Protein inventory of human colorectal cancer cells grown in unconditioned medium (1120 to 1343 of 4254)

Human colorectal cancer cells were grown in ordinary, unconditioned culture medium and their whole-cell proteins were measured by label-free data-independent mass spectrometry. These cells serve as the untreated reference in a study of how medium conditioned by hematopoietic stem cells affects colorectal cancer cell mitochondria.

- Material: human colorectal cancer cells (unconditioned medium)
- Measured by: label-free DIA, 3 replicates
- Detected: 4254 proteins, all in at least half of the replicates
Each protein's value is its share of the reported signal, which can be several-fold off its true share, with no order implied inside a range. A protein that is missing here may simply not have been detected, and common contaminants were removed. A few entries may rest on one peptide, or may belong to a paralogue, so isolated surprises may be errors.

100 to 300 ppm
A0A0B4J203 (Protein kinase domain-containing protein); ACIN1; AIMP1; ARHGAP18; B4DDB5 (Transcription initiation factor IIF subunit alpha); BAG2; BOLA2; CBX5; CHMP4B; CHMP5; CLIC4.
COA6; COMT; CRYZ; CSTF2; DENR; DNAJC9; DPYSL2; EEF1E1; EHD4; ERLIN2; FDFT1.
GAA; GALK1; GLRX; GRHPR; H1-10; HACD3; HM13; HNRNPUL1; IDE; IDI1; KPNA3.
LIN7C; LYPLA1; METAP1; MLEC; MMS19; MOB1A; MRPL38; MRPS11; MRTO4; MYCBP; MYG1.
MYO6; MYOF; NDUFV3; NUDCD1; NXN; P4HA1; PAFAH1B2; PCYOX1; PFKL; PFKM; PLOD1.
POLD1; POLR2E; PSMD7; PTCD3; Q59EF6 (Calpain-2 catalytic subunit); RAB6A; RAD23A; RBM25; RRM1; RRM2; RTRAF.
SARS1; SCYL2; SEC13; SEC23A; SF3B4; SGTA; SH3BGRL; SIPA1; SMARCA5; SNX1; SOD2.
SPTAN1; SRP68; SRPRB; STT3A; TAF15; TCOF1; TIAL1; TKFC; TMEM109; TRA2A; TRIP12.
UBA2; UBAP2L; UBE2Z; UBR4; UFM1; UTP20; WDR77; YTHDF2; ZYX.

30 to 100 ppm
ABCD3; ABHD11; ABHD14B; ACON; ACOX1; ADISSP; ADSS2; AK3; AK4; AKR7A2; AP2A1; AP3M1; AP3S1; ARHGEF1; ARL2; ARPC5L; ATOX1; BPNT1; BTF3; BZW2; C11orf98; CD47; CHERP; COPS3; CTPS1; CUTC; DDX1; DKC1; DR1.
DYNLRB2/DYNLRB1; EFHD2; EIF1; EIF3J; EIF4G2; ERI1; ESYT1; EXOSC3; FUBP3; GFPT1; GGCT; GNL1; GNS; GPI; GSTK1; GYG1; HDLBP; HMGCS1; HZGJ; IARS2; IL18; IMPA1; IPO9; ITGA2; IVD; JUP; KPNA6; LMAN2; LSM12.
LSM6; LSM8; LSR; LYAR; MACROH2A2; MAD2L1; MAP2K2; MAPK3; ME1; ME2; MRPL47; MRRF; MTCH2; MTHFD1L; NAT10; NDUFA2; NDUFA9; NDUFB3; NOL11; NOMO1; NUP210; OXSR1; PABPN1/BCL2L2; PAFAH1B1; PAIP2; PGRMC2; PLS1; PLS3; PNP.
POLR2H; PRKACB; PRPF40A; PSMD5; RBBP7; RBM22; RCN2; RFC5; RNPEP; RO60; RRP9; SHTN1; SLC12A7; SMARCC1; SPINT2; SPTBN1; STX7; SYNGR2; TAX1BP3; TBRG4; TFAM; TIPRL; TMCO1; TMED2; TMOD3; TPR; TRIP10; TRIP13; TSC22D1.
TTLL12; TWF1; UBE4B; UCHL5; USP7; VKORC1; VPS28; WDR36; YKT6; YTHDF3; ZFR.